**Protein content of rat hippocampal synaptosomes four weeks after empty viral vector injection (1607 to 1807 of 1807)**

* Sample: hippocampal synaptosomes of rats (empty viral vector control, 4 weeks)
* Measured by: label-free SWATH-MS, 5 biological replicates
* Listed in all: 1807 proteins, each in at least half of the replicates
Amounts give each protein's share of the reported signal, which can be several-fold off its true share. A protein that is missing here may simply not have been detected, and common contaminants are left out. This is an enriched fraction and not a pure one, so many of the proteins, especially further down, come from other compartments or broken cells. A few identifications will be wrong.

| rank | gene | description | abundance (ppm) |
| --- | --- | --- | --- |
| 1607 | Atp6ap2 | Renin receptor | 32 |
| 1608 | Gcdh | Glutaryl-CoA dehydrogenase, mitochondrial | 31 |
| 1609 | Pgap1 | GPI inositol-deacylase | 31 |
| 1610 | Coq3 | Ubiquinone biosynthesis O-methyltransferase, mitochondrial | 31 |
| 1611 | Naxd | ATP-dependent (S)-NAD(P)H-hydrate dehydratase | 31 |
| 1612 | Osbp | Oxysterol-binding protein | 31 |
| 1613 | A0A0G2JYN7 |  | 31 |
| 1614 | Cops8 | COP9 signalosome complex subunit 8 | 30 |
| 1615 | Dnajb4 | DnaJ heat shock protein family (Hsp40) member B4 | 30 |
| 1616 | Armc8 | Armadillo repeat-containing protein 8 | 30 |
| 1617 | Atrn | Attractin | 30 |
| 1618 | Arf4 | ADP-ribosylation factor 4 | 30 |
| 1619 | Osbpl1a | Oxysterol-binding protein | 30 |
| 1620 | Plcxd3 | Phosphatidylinositol-specific phospholipase C, X domain containing 3 | 30 |
| 1621 | F1MAA2 |  | 30 |
| 1622 | Tmem35a | Novel acetylcholine receptor chaperone | 30 |
| 1623 | Lars1 | Leucine--tRNA ligase, cytoplasmic | 30 |
| 1624 | Dpp7 | Dipeptidyl peptidase 2 | 30 |
| 1625 | Rdx | Radixin | 30 |
| 1626 | Diras1 | DIRAS family GTPase 1 | 29 |
| 1627 | Slc9a6 | Sodium/hydrogen exchanger 6 | 29 |
| 1628 | Rraga | Ras-related GTP-binding protein A | 29 |
| 1629 | Xpo1 | Exportin-1 | 29 |
| 1630 | B5DF65 |  | 29 |
| 1631 | Vcam1 | Vascular cell adhesion protein 1 | 29 |
| 1632 | Fasn | Fatty acid synthase | 29 |
| 1633 | Q68HB8 |  | 29 |
| 1634 | Gdpd1 | Lysophospholipase D GDPD1 | 29 |
| 1635 | Actn4 | Actinin alpha 4 | 29 |
| 1636 | I6L9G6 |  | 28 |
| 1637 | Hnrnpa1 | Heterogeneous nuclear ribonucleoprotein A1 | 28 |
| 1638 | Drg1 | Developmentally-regulated GTP-binding protein 1 | 28 |
| 1639 | Pisd | Phosphatidylserine decarboxylase proenzyme, mitochondrial | 28 |
| 1640 | Rpl10 | Large ribosomal subunit protein uL16 | 28 |
| 1641 | Sema7a | Semaphorin-7A | 28 |
| 1642 | Bcl2l13 | Bcl2-like 13 | 28 |
| 1643 | Kif1a | Kinesin-like protein KIF1A | 28 |
| 1644 | Wdfy1 | WD repeat and FYVE domain-containing protein 1 | 27 |
| 1645 | Eif3f | Eukaryotic translation initiation factor 3 subunit F | 27 |
| 1646 | Tcp11l1 | T-complex 11 like 1 | 27 |
| 1647 | Eif2s3 | Eukaryotic translation initiation factor 2 subunit 3, X-linked | 27 |
| 1648 | Tpd52l1 | Tumor protein D52-like 1 | 27 |
| 1649 | Tecpr1 | Tectonin beta-propeller repeat-containing protein 1 | 27 |
| 1650 | Eps8 | Epidermal growth factor receptor kinase substrate 8 | 27 |
| 1651 | Npm1 | Nucleophosmin | 27 |
| 1652 | Taok2 | Serine/threonine-protein kinase TAO2 | 27 |
| 1653 | Pdia4 | Protein disulfide-isomerase A4 | 27 |
| 1654 | Gnb4 | Guanine nucleotide-binding protein subunit beta-4 | 26 |
| 1655 | Dpp10 | Inactive dipeptidyl peptidase 10 | 26 |
| 1656 | Atp6v1g2 | V-type proton ATPase subunit G | 26 |
| 1657 | Coq8b | Atypical kinase COQ8B, mitochondrial | 26 |
| 1658 | Nt5c2 | Cytosolic purine 5'-nucleotidase | 26 |
| 1659 | Pgs1 | CDP-diacylglycerol--glycerol-3-phosphate 3-phosphatidyltransferase | 26 |
| 1660 | Scyl2 | SCY1-like protein 2 | 25 |
| 1661 | Fam131b | Family with sequence similarity 131, member B | 25 |
| 1662 | Ccdc22 | Coiled-coil domain-containing protein 22 | 25 |
| 1663 | Spryd4 | SPRY domain-containing protein 4 | 25 |
| 1664 | Iqgap2 | IQ motif containing GTPase activating protein 2 | 25 |
| 1665 | Cops2 | COP9 signalosome complex subunit 2 | 25 |
| 1666 | Rdh13 | NADP-retinol dehydrogenase | 25 |
| 1667 | Pip4k2a | Phosphatidylinositol 5-phosphate 4-kinase type-2 alpha | 25 |
| 1668 | Uchl3 | Ubiquitin carboxyl-terminal hydrolase | 25 |
| 1669 | Dnajc10 | DnaJ homolog subfamily C member 10 | 25 |
| 1670 | G3V965 |  | 25 |
| 1671 | Trim46 | Tripartite motif-containing protein 46 | 25 |
| 1672 | D3ZEV8 |  | 25 |
| 1673 | A0A0G2K6V0 |  | 25 |
| 1674 | Iqsec2 | IQ motif and Sec7 domain ArfGEF 2 | 25 |
| 1675 | Rimbp2 | RIMS-binding protein 2 | 24 |
| 1676 | Fam120b | Family with sequence similarity 120 member B | 24 |
| 1677 | Cp | Ceruloplasmin | 24 |
| 1678 | Sord | Sorbitol dehydrogenase | 24 |
| 1679 | Washc5 | WASH complex subunit 5 | 24 |
| 1680 | C2cd5 | C2 domain-containing protein 5 | 24 |
| 1681 | Rcn1 | Reticulocalbin-1 | 24 |
| 1682 | M0R8C1 |  | 24 |
| 1683 | Myo18a | Myosin XVIIIa | 23 |
| 1684 | Grm3 | Metabotropic glutamate receptor 3 | 23 |
| 1685 | A0A0G2K774 |  | 23 |
| 1686 | Ptk2 | Focal adhesion kinase 1 | 23 |
| 1687 | Tmed7 | Transmembrane emp24 domain-containing protein 7 | 23 |
| 1688 | Taok1 | non-specific serine/threonine protein kinase | 23 |
| 1689 | Dhtkd1 | 2-oxoadipate dehydrogenase complex component E1 | 23 |
| 1690 | Cacnb2 | Voltage-dependent L-type calcium channel subunit beta-2 | 23 |
| 1691 | Sars2 | Serine--tRNA ligase, mitochondrial | 23 |
| 1692 | Clint1 | Enthoprotin | 23 |
| 1693 | Ahcyl1 | S-adenosylhomocysteine hydrolase-like protein 1 | 23 |
| 1694 | Gripap1 | GRIP1-associated protein 1 | 22 |
| 1695 | Dpm1 | Dolichol-phosphate mannosyltransferase subunit 1 | 22 |
| 1696 | Pls3 | Plastin-3 | 22 |
| 1697 | Gipc1 | PDZ domain-containing protein GIPC1 | 22 |
| 1698 | Arrb1 | Beta-arrestin-1 | 22 |
| 1699 | Man2c1 | Alpha-mannosidase 2C1 | 22 |
| 1700 | Micu1 | Calcium uptake protein 1, mitochondrial | 22 |
| 1701 | Plaa | Phospholipase A-2-activating protein | 22 |
| 1702 | Ccdc177 | Coiled-coil domain containing 177 | 22 |
| 1703 | Grik2 | Glutamate receptor ionotropic, kainate 2 | 22 |
| 1704 | Aco1 | Cytoplasmic aconitate hydratase | 21 |
| 1705 | GLTP | Glycolipid transfer protein | 21 |
| 1706 | Map7d1 | MAP7 domain containing 1 | 21 |
| 1707 | Sec62 | Translocation protein SEC62 | 21 |
| 1708 | Hdac6 | Protein deacetylase HDAC6 | 21 |
| 1709 | Sptbn4 | Spectrin, beta, non-erythrocytic 4 | 21 |
| 1710 | Elavl1 | ELAV-like protein 1 | 20 |
| 1711 | Fam234b | Protein FAM234B | 20 |
| 1712 | Fkbp8 | Peptidyl-prolyl cis-trans isomerase FKBP8 | 20 |
| 1713 | Ppp2r5b | Serine/threonine-protein phosphatase 2A 56 kDa regulatory subunit beta isoform | 20 |
| 1714 | Ssb | Lupus La protein homolog | 20 |
| 1715 | Zer1 | Protein zer-1 homolog | 20 |
| 1716 | Scrn3 | Secernin 3 | 20 |
| 1717 | Slc25a23 | Mitochondrial adenyl nucleotide antiporter SLC25A23 | 19 |
| 1718 | Pdcd5 | Programmed cell death protein 5 | 19 |
| 1719 | C3 | Complement C3 | 19 |
| 1720 | Surf4 | Surfeit locus protein 1 | 19 |
| 1721 | Prpsap2 | Phosphoribosyl pyrophosphate synthase-associated protein 2 | 19 |
| 1722 | Nrbp2 | Nuclear receptor-binding protein 2 | 19 |
| 1723 | Marchf5 | E3 ubiquitin-protein ligase MARCHF5 | 19 |
| 1724 | Slc25a42 | Mitochondrial coenzyme A transporter SLC25A42 | 19 |
| 1725 | Sec24b | SEC24 homolog B, COPII coat complex component | 19 |
| 1726 | Manf | Mesencephalic astrocyte-derived neurotrophic factor | 19 |
| 1727 | Mrps2 | Mitochondrial ribosomal protein S2 | 18 |
| 1728 | Arvcf | Splicing regulator ARVCF | 18 |
| 1729 | Ppp2cb | Serine/threonine-protein phosphatase 2A catalytic subunit beta isoform | 18 |
| 1730 | Adh5 | Alcohol dehydrogenase class-3 | 18 |
| 1731 | Anp32b | Acidic leucine-rich nuclear phosphoprotein 32 family member B | 18 |
| 1732 | Pars2 | Probable proline--tRNA ligase, mitochondrial | 18 |
| 1733 | Pdp1 | [Pyruvate dehydrogenase [acetyl-transferring]]-phosphatase 1, mitochondrial | 18 |
| 1734 | Aimp2 | Aminoacyl tRNA synthase complex-interacting multifunctional protein 2 | 18 |
| 1735 | Plbd2 | Putative phospholipase B-like 2 | 18 |
| 1736 | Capns1 | Calpain, small subunit 1 | 18 |
| 1737 | Entpd2 | Ectonucleoside triphosphate diphosphohydrolase 2 | 18 |
| 1738 | Plpbp | Pyridoxal phosphate homeostasis protein | 18 |
| 1739 | Vcpip1 | Deubiquitinating protein VCPIP1 | 18 |
| 1740 | Tbc1d24 | TBC1 domain family member 24 | 17 |
| 1741 | D3ZC84 |  | 17 |
| 1742 | Nedd4 | E3 ubiquitin-protein ligase | 17 |
| 1743 | Pnma8b | PNMA family member 8B | 17 |
| 1744 | Atxn10 | Ataxin-10 | 17 |
| 1745 | Mrpl49 | Large ribosomal subunit protein mL49 | 17 |
| 1746 | Exoc1 | Exocyst complex component 1 | 16 |
| 1747 | Hars1 | Histidine--tRNA ligase, cytoplasmic | 16 |
| 1748 | Pitrm1 | Pitrilysin metalloproteinase 1 | 16 |
| 1749 | Bag6 | Large proline-rich protein BAG6 | 16 |
| 1750 | Gaa | Lysosomal alpha-glucosidase | 16 |
| 1751 | Slc4a10 | Anion exchange protein | 16 |
| 1752 | Sik3 | Serine/threonine-protein kinase SIK3 | 16 |
| 1753 | Ufsp2 | Ufm1-specific protease 2 | 16 |
| 1754 | Fbxo6 | F-box only protein 6 | 15 |
| 1755 | A0A0G2K613 |  | 15 |
| 1756 | Iqsec3 | IQ motif and Sec7 domain ArfGEF 3 | 15 |
| 1757 | Prpsap1 | Phosphoribosyl pyrophosphate synthetase-associated protein 1 | 15 |
| 1758 | Kcnab1 | Voltage-gated potassium channel subunit beta-1 | 15 |
| 1759 | Lrp1 | Prolow-density lipoprotein receptor-related protein 1 | 15 |
| 1760 | Myh9 | Myosin-9 | 14 |
| 1761 | Tnpo2 | Transportin 2 | 14 |
| 1762 | Cpt1c | Palmitoyl thioesterase CPT1C | 13 |
| 1763 | Kidins220 | Kinase D-interacting substrate of 220 kDa | 13 |
| 1764 | Ptprj | Receptor-type tyrosine-protein phosphatase eta | 13 |
| 1765 | Cep170b | Centrosomal protein 170B | 13 |
| 1766 | Myo1d | Unconventional myosin-Id | 13 |
| 1767 | Ttyh3 | Protein tweety homolog | 13 |
| 1768 | Tubgcp3 | Tubulin gamma complex component 3 | 13 |
| 1769 | Epm2aip1 | EPM2A interacting protein 1 | 13 |
| 1770 | Larp1 | La ribonucleoprotein 1, translational regulator | 12 |
| 1771 | Afdn | Afadin | 12 |
| 1772 | Plcl1 | Inactive phospholipase C-like protein 1 | 12 |
| 1773 | Meak7 | MTOR-associated protein MEAK7 | 12 |
| 1774 | Sptb | Spectrin beta chain | 12 |
| 1775 | Hmgcl | Hydroxymethylglutaryl-CoA lyase, mitochondrial | 11 |
| 1776 | Isoc2b | Isochorismatase domain containing 2b | 10 |
| 1777 | Hdhd5 | Haloacid dehalogenase like hydrolase domain containing 5 | 10 |
| 1778 | Skic2 | SKI2 subunit of superkiller complex | 10 |
| 1779 | G3V9D1 |  | 9.6 |
| 1780 | Nrp1 | Neuropilin-1 | 9.4 |
| 1781 | Tjp1 | Tight junction protein 1 | 9.3 |
| 1782 | Vac14 | Protein VAC14 homolog | 9.3 |
| 1783 | Arhgap32 | Rho GTPase activating protein 32 | 8.6 |
| 1784 | Phkb | Phosphorylase b kinase regulatory subunit | 8.1 |
| 1785 | Mtor | Serine/threonine-protein kinase mTOR | 8 |
| 1786 | Eif3h | Eukaryotic translation initiation factor 3 subunit H | 7.9 |
| 1787 | D3ZLU0 |  | 7.7 |
| 1788 | Plch2 | Phosphoinositide phospholipase C | 7.6 |
| 1789 | Camk4 | Calcium/calmodulin-dependent protein kinase type IV | 7.6 |
| 1790 | Paics | Bifunctional phosphoribosylaminoimidazole carboxylase/phosphoribosylaminoimidazole succinocarboxamide synthetase | 7.5 |
| 1791 | Ube2o | Ubiquitin-conjugating enzyme E2O | 7.5 |
| 1792 | Vps33b | Vacuolar protein sorting-associated protein 33B | 7.3 |
| 1793 | Ccdc93 | Coiled-coil domain-containing protein 93 | 7.2 |
| 1794 | Mrps18b | Small ribosomal subunit protein mS40 | 7 |
| 1795 | Islr2 | Immunoglobulin superfamily containing leucine-rich repeat protein 2 | 6.5 |
| 1796 | Stk39 | STE20/SPS1-related proline-alanine-rich protein kinase | 6.5 |
| 1797 | Lrrc40 | Leucine rich repeat containing 40 | 6.1 |
| 1798 | Ecpas | Ecm29 proteasome adaptor and scaffold | 5.3 |
| 1799 | Fmr1 | Fragile X messenger ribonucleoprotein 1 | 5.2 |
| 1800 | Disp2 | Protein dispatched homolog 2 | 5.2 |
| 1801 | Chmp7 | Charged multivesicular body protein 7 | 5.1 |
| 1802 | Ranbp6 | Ran-binding protein 6 | 4.4 |
| 1803 | Srgap2 | SLIT-ROBO Rho GTPase-activating protein 2 | 4.3 |
| 1804 | Fmn2 | Formin 2 | 4 |
| 1805 | Gal3st3 | Galactose-3-O-sulfotransferase 3 | 3.5 |
| 1806 | Cdc42bpb | Serine/threonine-protein kinase MRCK beta | 2.5 |
| 1807 | Efr3a | Protein EFR3 homolog A | 2.4 |